# Bos taurus ADD3 (Adducin 3) [A0A3Q1NDE1]

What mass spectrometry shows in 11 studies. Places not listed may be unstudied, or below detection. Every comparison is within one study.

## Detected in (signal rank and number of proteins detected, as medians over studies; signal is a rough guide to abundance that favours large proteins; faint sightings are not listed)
- arcuate nucleus  rank 360 of 4300 (1 study)
- testis  rank 560 of 4400 (1 study)
- kidney  rank 660 of 5200 (1 study)
- anterior pituitary  rank 1000 of 3800 (1 study)
- cerebral cortex  rank 650 of 1200 (1 study)
- rumen epithelium  rank 1400 of 3000 (1 study)
- milk somatic cells  rank 980 of 1500 (1 study)
- submandibular gland  rank 1500 of 3100 (1 study)
- myoblasts  rank 2000 of 4800 (1 study)

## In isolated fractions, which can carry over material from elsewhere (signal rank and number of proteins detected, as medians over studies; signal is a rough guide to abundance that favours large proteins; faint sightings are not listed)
- endometrium, decellularized extracellular matrix  rank 300 of 1900 (1 study)
- ovarian cortex, decellularized extracellular matrix  rank 350 of 1900 (1 study)
- ovarian medulla, decellularized extracellular matrix  rank 380 of 2200 (1 study)
- oviduct, decellularized extracellular matrix  rank 500 of 2500 (1 study)
- heart, mitochondria  rank 660 of 3500 (1 study)

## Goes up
- conventional differentiation medium vs undifferentiated myoblasts in myoblast medium — primary bovine myoblast lines derived from skeletal muscle and expanded in culture — 2.1× (n=2)

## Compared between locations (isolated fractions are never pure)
- endometrium vs oviduct — Bos taurus decellularized extracellular matrix — 1.6× higher (n=10)